# Cavia porcellus RAB10 (Uncharacterized protein) [A0A286Y0B2]

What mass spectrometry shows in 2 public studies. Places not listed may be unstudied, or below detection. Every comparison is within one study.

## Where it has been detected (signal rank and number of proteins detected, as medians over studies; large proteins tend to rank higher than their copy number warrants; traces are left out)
• choroid  #850 of 6700 (1 study)
• retina  #990 of 6600 (1 study)
• sclera  #1200 of 6100 (1 study)
• cochlea  #560 of 1300 (1 study)